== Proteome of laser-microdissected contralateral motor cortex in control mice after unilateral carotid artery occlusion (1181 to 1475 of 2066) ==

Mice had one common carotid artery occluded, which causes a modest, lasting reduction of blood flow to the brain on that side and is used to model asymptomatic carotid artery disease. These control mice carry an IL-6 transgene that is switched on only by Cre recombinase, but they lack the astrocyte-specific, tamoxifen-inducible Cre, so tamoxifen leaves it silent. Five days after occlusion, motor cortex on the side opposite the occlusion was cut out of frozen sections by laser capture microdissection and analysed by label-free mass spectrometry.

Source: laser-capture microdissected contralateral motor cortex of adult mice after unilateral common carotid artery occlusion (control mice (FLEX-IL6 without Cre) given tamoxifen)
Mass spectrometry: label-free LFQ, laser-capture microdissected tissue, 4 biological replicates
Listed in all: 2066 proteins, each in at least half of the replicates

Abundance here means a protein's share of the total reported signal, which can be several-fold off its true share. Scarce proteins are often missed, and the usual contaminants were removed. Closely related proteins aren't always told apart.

gene,description,abundance (ppm),found_in
Ewsr1,RNA-binding protein EWS,43,4/4
Prkar1b,cAMP-dependent protein kinase type I-beta regulatory subunit,43,4/4
Pip4k2c,Phosphatidylinositol 5-phosphate 4-kinase type-2 gamma,43,4/4
Stam,Signal transducing adapter molecule 1,43,4/4
Map2k4,Dual specificity mitogen-activated protein kinase kinase 4,43,4/4
Gsn,Gelsolin,43,4/4
Camkk2,Calcium/calmodulin-dependent protein kinase kinase 2,42,4/4
Erp29,Endoplasmic reticulum resident protein 29,42,4/4
Rpl36,Large ribosomal subunit protein eL36,42,4/4
Itpka,Inositol-trisphosphate 3-kinase A,42,4/4
Ykt6,Synaptobrevin homolog YKT6,42,4/4
Rogdi,Protein rogdi homolog,42,4/4
Tmed10,Transmembrane emp24 domain-containing protein 10,42,4/4
Tpd52,Tumor protein D52,42,4/4
Tomm22,Mitochondrial import receptor subunit TOM22 homolog,42,4/4
Pfdn6,Prefoldin subunit 6,42,4/4
Dctn4,Dynactin subunit 4,42,4/4
Nrxn3,Neurexin-3,42,4/4
Arhgef2,Rho guanine nucleotide exchange factor 2,42,4/4
Mgll,Monoglyceride lipase,42,4/4
Ube2o,(E3-independent) E2 ubiquitin-conjugating enzyme UBE2O,42,4/4
Arpp19,cAMP-regulated phosphoprotein 19,41,4/4
Efcab3,EF-hand calcium binding domain 3,41,2/4
Maoa,Amine oxidase [flavin-containing] A,41,4/4
Pa2g4,Proliferation-associated protein 2G4,41,4/4
Ahnak,AHNAK nucleoprotein,41,4/4
Hepacam,Hepatic and glial cell adhesion molecule,41,4/4
Gk,Glycerol kinase,41,4/4
Vcl,Vinculin,41,4/4
Ap1m1,AP-1 complex subunit mu-1,41,4/4
Ak5,Adenylate kinase isoenzyme 5,41,4/4
Ndrg1,Protein NDRG1,41,4/4
Clic4,Chloride intracellular channel protein 4,40,4/4
Hnrnph1,Heterogeneous nuclear ribonucleoprotein H,40,4/4
Kctd16,BTB/POZ domain-containing protein KCTD16,40,4/4
Txndc17,Thioredoxin domain-containing protein 17,40,4/4
Afg3l2,Mitochondrial inner membrane m-AAA protease component AFG3L2,40,4/4
Ptbp2,Polypyrimidine tract-binding protein 2,40,4/4
Slc6a17,Sodium-dependent neutral amino acid transporter SLC6A17,40,4/4
Dnajc11,DnaJ homolog subfamily C member 11,40,4/4
Ivd,"Isovaleryl-CoA dehydrogenase, mitochondrial",40,4/4
Get3,ATPase GET3,40,4/4
Dlgap4,Disks large-associated protein 4,40,4/4
Prmt1,Protein arginine N-methyltransferase 1,40,4/4
Prkcd,Protein kinase C delta type,40,4/4
Dnajb6,DnaJ homolog subfamily B member 6,39,4/4
Ndufa3,NADH dehydrogenase [ubiquinone] 1 alpha subcomplex subunit 3,39,4/4
Hgs,Hepatocyte growth factor-regulated tyrosine kinase substrate,39,4/4
Actn2,Alpha-actinin-2,39,3/4
Csde1,Cold shock domain-containing protein E1,39,4/4
Hnrnpab,Heterogeneous nuclear ribonucleoprotein A/B,39,4/4
Arrb1,Beta-arrestin-1,39,4/4
Cbx3,Chromobox protein homolog 3,39,4/4
Gng13,Guanine nucleotide-binding protein G(I)/G(S)/G(O) subunit gamma-13,39,4/4
Pcdh1,Protocadherin 1,39,4/4
Ass1,Argininosuccinate synthase,38,4/4
Itsn1,Intersectin-1,38,4/4
Srsf5,Serine/arginine-rich splicing factor 5,38,4/4
Madd,MAP kinase-activating death domain protein,38,4/4
Tbca,Tubulin-specific chaperone A,38,4/4
Hars1,"Histidine--tRNA ligase, cytoplasmic",38,3/4
Ndufa11,NADH dehydrogenase [ubiquinone] 1 alpha subcomplex subunit 11,38,4/4
Acot9/Acot10,"Acyl-coenzyme A thioesterase 9, mitochondrial",38,4/4
Rap1gap,Rap1 GTPase-activating protein 1,38,4/4
Acp1,Low molecular weight phosphotyrosine protein phosphatase,38,4/4
Pak2,Serine/threonine-protein kinase PAK 2,37,4/4
Nt5dc3,5'-nucleotidase domain-containing protein 3,37,4/4
Snx2,Sorting nexin-2,37,4/4
Gsk3a,Glycogen synthase kinase-3 alpha,37,4/4
Ppif,"Peptidyl-prolyl cis-trans isomerase F, mitochondrial",37,3/4
Cspg5,Chondroitin sulfate proteoglycan 5,36,4/4
Eif4a3,Eukaryotic initiation factor 4A-III,36,4/4
Rpl36a,Large ribosomal subunit protein eL42,36,4/4
Cd81,CD81 antigen,36,3/4
Prpsap2,Phosphoribosyl pyrophosphate synthase-associated protein 2,36,4/4
Skt,Sickle tail protein,36,4/4
Ilf2,Interleukin enhancer-binding factor 2,36,4/4
Ntrk2,BDNF/NT-3 growth factors receptor,36,4/4
Ubxn6,UBX domain-containing protein 6,36,4/4
Prxl2a,Peroxiredoxin-like 2A,36,4/4
Rps15,Small ribosomal subunit protein uS19,36,4/4
Sri,Sorcin,36,4/4
Mapk3,Mitogen-activated protein kinase 3,35,4/4
Pdxp,Chronophin,35,4/4
Hadh,"Hydroxyacyl-coenzyme A dehydrogenase, mitochondrial",35,4/4
Sgta,Small glutamine-rich tetratricopeptide repeat-containing protein alpha,35,4/4
Eea1,Early endosome antigen 1,35,4/4
Rab18,Ras-related protein Rab-18,35,4/4
Syt2,Synaptotagmin-2,35,4/4
Cep290,Centrosomal protein of 290 kDa,35,4/4
Ubqln2,Ubiquilin-2,35,3/4
Eif4e,Eukaryotic translation initiation factor 4E,35,4/4
Eif3j1/Eif3j2,Eukaryotic translation initiation factor 3 subunit J-A,35,4/4
Abhd12,Lysophosphatidylserine lipase ABHD12,35,4/4
Hexb,Beta-hexosaminidase subunit beta,35,4/4
Ipo5,Importin-5,35,4/4
Maob,Amine oxidase [flavin-containing] B,35,4/4
Hspa2,Heat shock-related 70 kDa protein 2,35,4/4
Atp8a1,Phospholipid-transporting ATPase IA,34,4/4
Ddx17,Probable ATP-dependent RNA helicase DDX17,34,4/4
Sh3bgrl2,SH3 domain-binding glutamic acid-rich-like protein 2,34,4/4
Olfm1,Noelin,34,4/4
Alad,Delta-aminolevulinic acid dehydratase,34,4/4
Fam162a,Protein FAM162A,34,4/4
Tceal5,Transcription elongation factor A protein-like 5,34,4/4
Cadm1,Cell adhesion molecule 1,34,4/4
Strn4,Striatin-4,34,4/4
Ppp1cc,Serine/threonine-protein phosphatase PP1-gamma catalytic subunit,34,4/4
Gstz1,Maleylacetoacetate isomerase,34,4/4
Arhgef7,Rho guanine nucleotide exchange factor 7,34,4/4
Nrn1,Neuritin,33,4/4
Dctn3,Dynactin subunit 3,33,4/4
Syngr3,Synaptogyrin-3,33,4/4
Mat2b,Methionine adenosyltransferase 2 subunit beta,33,4/4
Lrpap1,Alpha-2-macroglobulin receptor-associated protein,33,4/4
Fdps,Farnesyl pyrophosphate synthase,33,4/4
Psmd1,26S proteasome non-ATPase regulatory subunit 1,33,4/4
Hsd17b4,Peroxisomal multifunctional enzyme type 2,33,4/4
Gria3,Glutamate receptor,33,4/4
Hint2,Adenosine 5'-monophosphoramidase HINT2,33,4/4
Me3,"NADP-dependent malic enzyme, mitochondrial",33,4/4
Rab11fip5,Rab11 family-interacting protein 5,32,4/4
Chordc1,Cysteine and histidine-rich domain-containing protein 1,32,4/4
Huwe1,E3 ubiquitin-protein ligase HUWE1,32,4/4
Nutf2,Nuclear transport factor 2,32,4/4
Mtnd5,NADH-ubiquinone oxidoreductase chain 5,32,4/4
Sparcl1,SPARC-like protein 1,32,4/4
Exog,"Nuclease EXOG, mitochondrial",32,4/4
Mtch1,Mitochondrial carrier homolog 1,32,4/4
Srgap3,SLIT-ROBO Rho GTPase-activating protein 3,32,4/4
Rap2b,Ras-related protein Rap-2b,32,4/4
Map6d1,MAP6 domain-containing protein 1,32,4/4
Nptxr,Neuronal pentraxin receptor,32,4/4
Hibch,"3-hydroxyisobutyryl-CoA hydrolase, mitochondrial",32,4/4
S100a13,Protein S100-A13,32,4/4
Gpx4,Phospholipid hydroperoxide glutathione peroxidase GPX4,32,4/4
Acadvl,"Very long-chain specific acyl-CoA dehydrogenase, mitochondrial",32,4/4
Lin7b,Protein lin-7 homolog B,32,4/4
Vars1,Valine--tRNA ligase,31,4/4
Vat1,Synaptic vesicle membrane protein VAT-1 homolog,31,4/4
Ndrg4,Protein NDRG4,31,4/4
Stk39,STE20/SPS1-related proline-alanine-rich protein kinase,31,4/4
Rcn2,Reticulocalbin-2,31,4/4
Ttn,Titin,31,4/4
Gspt1/Gspt2,Eukaryotic peptide chain release factor GTP-binding subunit ERF3A,31,4/4
Lgals1,Galectin-1,31,4/4
Slc2a3,"Solute carrier family 2, facilitated glucose transporter member 3",31,4/4
Ftl1,Ferritin light chain 1,31,4/4
Ptk2b,Protein-tyrosine kinase 2-beta,31,4/4
Psmd6,26S proteasome non-ATPase regulatory subunit 6,31,4/4
Gfap,Glial fibrillary acidic protein,31,4/4
Chmp6,Charged multivesicular body protein 6,31,4/4
Rap1gap2,Rap1 GTPase-activating protein 2,31,4/4
Snrpe,Small nuclear ribonucleoprotein E,30,4/4
Braf,Serine/threonine-protein kinase B-raf,30,4/4
Farp1,"FERM, ARHGEF and pleckstrin domain-containing protein 1",30,4/4
Vps45,Vacuolar protein sorting-associated protein 45,30,4/4
Stk24,Serine/threonine-protein kinase 24,30,4/4
Nlgn2,Neuroligin-2,30,4/4
Pde4d,"3',5'-cyclic-AMP phosphodiesterase 4D",30,4/4
Srsf7,Serine/arginine-rich splicing factor 7,30,4/4
Alyref,THO complex subunit 4,30,4/4
Cntn2,Contactin-2,30,4/4
H1-1,Histone H1.1,30,4/4
Hapln4,Hyaluronan and proteoglycan link protein 4,30,3/4
Anp32e,Acidic leucine-rich nuclear phosphoprotein 32 family member E,30,4/4
Fbxl16,F-box/LRR-repeat protein 16,30,4/4
Cyb5r3,NADH-cytochrome b5 reductase 3,30,4/4
Rbx1,E3 ubiquitin-protein ligase RBX1,30,4/4
Endod1,Endonuclease domain-containing 1 protein,30,4/4
H3c1,Histone H3.1,29,3/4
Safb,Scaffold attachment factor B1,29,4/4
Sst,Somatostatin,29,4/4
Iqsec2,IQ motif and SEC7 domain-containing protein 2,29,4/4
Eipr1,EARP and GARP complex-interacting protein 1,29,4/4
Dazap1,DAZ-associated protein 1,29,4/4
Gng5,Guanine nucleotide-binding protein G(I)/G(S)/G(O) subunit gamma-5,29,4/4
Pcca,"Propionyl-CoA carboxylase alpha chain, mitochondrial",29,4/4
Cars1,"Cysteine--tRNA ligase, cytoplasmic",29,3/4
Capn2,Calpain-2 catalytic subunit,29,3/4
Arhgap44,Rho GTPase-activating protein 44,29,4/4
Cops5,COP9 signalosome complex subunit 5,29,4/4
Syngr1,Synaptogyrin-1,29,4/4
Nae1,NEDD8-activating enzyme E1 regulatory subunit,29,4/4
Sec31a,Protein transport protein Sec31A,29,4/4
Alg2,"Alpha-1,3/1,6-mannosyltransferase ALG2",29,4/4
Prepl,Prolyl endopeptidase-like,28,4/4
Impact,Protein IMPACT,28,4/4
Ctsl,Procathepsin L,28,3/4
Mpi,Mannose-6-phosphate isomerase,28,4/4
Atp6v1g1,V-type proton ATPase subunit G 1,28,4/4
Upf1,Regulator of nonsense transcripts 1,28,4/4
Ube2i,SUMO-conjugating enzyme UBC9,28,4/4
Inpp1,Inositol polyphosphate 1-phosphatase,28,4/4
Pdcd6,Programmed cell death protein 6,28,4/4
Stx7,Syntaxin-7,28,4/4
Macf1,"Microtubule-actin cross-linking factor 1, isoforms 1/2/3/4",28,4/4
Snrpg,Small nuclear ribonucleoprotein G,27,4/4
Snrnp70,U1 small nuclear ribonucleoprotein 70 kDa,27,4/4
Snrpf,Small nuclear ribonucleoprotein F,27,4/4
Prep,Prolyl endopeptidase,27,4/4
Mrpl12,Large ribosomal subunit protein bL12m,27,4/4
Sbf1,Myotubularin-related protein 5,27,4/4
Fahd1,"Oxaloacetate tautomerase FAHD1, mitochondrial",27,4/4
Rab6a,Ras-related protein Rab-6A,27,4/4
Gabbr1,Gamma-aminobutyric acid type B receptor subunit 1,27,4/4
Eci1,"Enoyl-CoA delta isomerase 1, mitochondrial",27,4/4
Scrn3,Secernin-3,27,4/4
Marcksl1,MARCKS-related protein,27,3/4
Cirbp,Cold-inducible RNA-binding protein,27,4/4
Acyp2,Acylphosphatase-2,27,4/4
Acad9,"Complex I assembly factor ACAD9, mitochondrial",26,4/4
Serpinb6,Serpin B6,26,4/4
Syn3,Synapsin-3,26,3/4
Vps52,Vacuolar protein sorting-associated protein 52 homolog,26,3/4
Tbc1d24,TBC1 domain family member 24,26,4/4
Timm44,Mitochondrial import inner membrane translocase subunit TIM44,26,4/4
Numbl,Numb-like protein,26,4/4
Fech,"Ferrochelatase, mitochondrial",26,4/4
Tsc22d1/Tsc22d2,TSC22 domain family protein 1,26,4/4
Prxl2b,Prostamide/prostaglandin F synthase,26,4/4
Anxa11,Annexin A11,26,4/4
Sec14l2,SEC14-like protein 2,26,4/4
Snx1,Sorting nexin-1,26,4/4
Lrrc59,Leucine-rich repeat-containing protein 59,26,4/4
Eif3i,Eukaryotic translation initiation factor 3 subunit I,25,4/4
Grin2b,"Glutamate receptor ionotropic, NMDA 2B",25,4/4
Mydgf,Myeloid-derived growth factor,25,4/4
Erlin2,Erlin-2,25,3/4
Clip1,CAP-Gly domain-containing linker protein 1,25,4/4
Coq9,"Ubiquinone biosynthesis protein COQ9, mitochondrial",25,4/4
Ptk2,Focal adhesion kinase 1,25,4/4
Nudt21,Cleavage and polyadenylation specificity factor subunit 5,25,4/4
Hmox2,Heme oxygenase 2,25,3/4
Fkbp8,Peptidyl-prolyl cis-trans isomerase FKBP8,25,4/4
Cds2,Phosphatidate cytidylyltransferase 2,25,4/4
Eif3h,Eukaryotic translation initiation factor 3 subunit H,25,4/4
Eprs1,Bifunctional glutamate/proline--tRNA ligase,24,4/4
Gart,Trifunctional purine biosynthetic protein adenosine-3,24,4/4
Fam98b,Protein FAM98B,24,4/4
Sh3gl1,Endophilin-A2,24,4/4
Dpy30,Protein dpy-30 homolog,24,4/4
Lypla2,Acyl-protein thioesterase 2,24,4/4
Psmd13,26S proteasome non-ATPase regulatory subunit 13,24,4/4
Enoph1,Enolase-phosphatase E1,24,4/4
Pkia,cAMP-dependent protein kinase inhibitor alpha,24,4/4
Pcyox1,Prenylcysteine oxidase 1,24,4/4
Wdr13,WD repeat-containing protein 13,24,4/4
Erp44,Endoplasmic reticulum resident protein 44,23,4/4
Agap2,"Arf-GAP with GTPase, ANK repeat and PH domain-containing protein 2",23,4/4
Lamp2,Lysosome-associated membrane glycoprotein 2,23,4/4
Me1,NADP-dependent malic enzyme,23,4/4
Psme1,Proteasome activator complex subunit 1,23,4/4
Pfdn5,Prefoldin subunit 5,23,4/4
Cplx3,Complexin-3,23,4/4
Syt7,Synaptotagmin-7,23,4/4
Pgls,6-phosphogluconolactonase,23,3/4
Tmpo,"Lamina-associated polypeptide 2, isoforms beta/delta/epsilon/gamma",23,4/4
Nceh1,Neutral cholesterol ester hydrolase 1,23,4/4
Cab39,Calcium-binding protein 39,23,4/4
Adam11,Disintegrin and metalloproteinase domain-containing protein 11,23,4/4
Ubqln1,Ubiquilin-1,23,4/4
G6pdx,Glucose-6-phosphate 1-dehydrogenase X,23,4/4
Adgrl3,Latrophilin-3,23,4/4
Npy,Pro-neuropeptide Y,22,4/4
Pepd,Xaa-Pro dipeptidase,22,4/4
Gna13,Guanine nucleotide-binding protein subunit alpha-13,22,4/4
Ca4,Carbonic anhydrase 4,22,4/4
Wdfy1,WD repeat and FYVE domain-containing protein 1,22,4/4
Sh3gl3,Endophilin-A3,22,4/4
Prpf19,Pre-mRNA-processing factor 19,22,3/4
Cyb5a,Cytochrome b5,22,4/4
Pex5l,PEX5-related protein,22,4/4
Ryr2,Ryanodine receptor 2,22,4/4
Thop1,Thimet oligopeptidase,22,4/4
Dbt,"Lipoamide acyltransferase component of branched-chain alpha-keto acid dehydrogenase complex, mitochondrial",22,4/4
Rims1,Regulating synaptic membrane exocytosis 1,22,4/4
Acot1/Acot2/Acot5/…,Acyl-coenzyme A thioesterase 1,22,4/4
Ddx6,Probable ATP-dependent RNA helicase DDX6,22,4/4
Armc1,Armadillo repeat-containing protein 1,22,4/4
Hnrnpll,Heterogeneous nuclear ribonucleoprotein L-like,22,3/4
Lars1,"Leucine--tRNA ligase, cytoplasmic",22,3/4
Kbtbd11,Kelch repeat and BTB domain-containing protein 11,22,4/4
Acaa1a/Acaa1b,"3-ketoacyl-CoA thiolase A, peroxisomal",22,4/4
Tmem263,Transmembrane protein 263,21,3/4
Stum,Protein stum homolog,21,3/4
Col4a1,Collagen alpha-1(IV) chain,21,4/4
Psmd14,26S proteasome non-ATPase regulatory subunit 14,21,4/4
Higd1a,"HIG1 domain family member 1A, mitochondrial",21,4/4
Camk4,Calcium/calmodulin-dependent protein kinase type IV,21,4/4
Tra2b,Transformer-2 protein homolog beta,21,4/4
Crkl,Crk-like protein,21,4/4
Enpp6,Glycerophosphocholine cholinephosphodiesterase ENPP6,21,3/4
Slc24a2,Sodium/potassium/calcium exchanger 2,21,4/4
Agap3/Agap1,"Arf-GAP with GTPase, ANK repeat and PH domain-containing protein 3",21,4/4